Chlamydomonas reinhardtii CHLRE_12g526800v5 (6-phosphogluconate dehydrogenase, decarboxylating)

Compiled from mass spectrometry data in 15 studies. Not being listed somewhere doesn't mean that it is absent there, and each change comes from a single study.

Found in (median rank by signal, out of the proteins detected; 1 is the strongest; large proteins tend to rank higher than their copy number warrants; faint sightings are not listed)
- cultured cells — #430 of 2600 (13 studies, middle half 310 to 470)

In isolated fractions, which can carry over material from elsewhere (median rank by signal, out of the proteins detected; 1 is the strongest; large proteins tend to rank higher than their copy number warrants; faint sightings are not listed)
- cultured cells, thylakoids — #530 of 2200 (1 study)

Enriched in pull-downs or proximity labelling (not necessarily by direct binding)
- uL5c-HA pull-down vs untagged control, both at 25 °C — anti-HA pull-downs of plastid ribosomes (uL5c-HA) from Chlamydomonas reinhardtii CC-1690 cells vs anti-HA pull-downs from Chlamydomonas reinhardtii CC-1690 cells without HA-tagged protein — 8.7x (n=3)
- uL5c-HA pull-down vs untagged control, both after 15 min at 40 °C — anti-HA pull-downs of plastid ribosomes (uL5c-HA) from Chlamydomonas reinhardtii CC-1690 cells vs anti-HA pull-downs from Chlamydomonas reinhardtii CC-1690 cells without HA-tagged protein — 5.6x (n=3)